Mytilus galloprovincialis Methenyltetrahydrofolate synthase domain-containing protein (MGAL_10B085656)

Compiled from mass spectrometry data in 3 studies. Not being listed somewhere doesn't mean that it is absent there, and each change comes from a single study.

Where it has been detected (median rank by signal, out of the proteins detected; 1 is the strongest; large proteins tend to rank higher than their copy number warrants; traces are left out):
* oocytes; no. 460 of 2700 (1 study)
* gill; no. 620 of 3600 (1 study)
* hemocytes; no. 610 of 1100 (1 study)